Metabolites identified in spent coffee grounds fermented by Paenibacillus polymyxa

Paenibacillus polymyxa is a plant growth-promoting soil bacterium known for producing antimicrobial lipopeptides and degrading plant polysaccharides. It was cultured on spent coffee grounds for up to eight days, and the whole material was extracted in methanol for positive-mode LC-MS/MS. Compound names are library matches of fragment spectra and represent only a small portion of the extract.

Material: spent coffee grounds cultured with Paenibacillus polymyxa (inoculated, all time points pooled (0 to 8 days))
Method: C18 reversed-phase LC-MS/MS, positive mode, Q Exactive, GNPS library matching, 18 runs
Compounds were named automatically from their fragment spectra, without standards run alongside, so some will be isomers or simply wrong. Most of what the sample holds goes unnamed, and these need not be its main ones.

name	runs identified in
3,4-Dimethoxycinnamic acid	15/18
Citric acid	15/18
Chlorogenic acid	14/18
pyroGlu-Pro	14/18
Phenylalanine	2/18

What gets named here is largely the coffee substrate: chlorogenic acid, 3,4-dimethoxycinnamic acid and citric acid are all characteristic of coffee.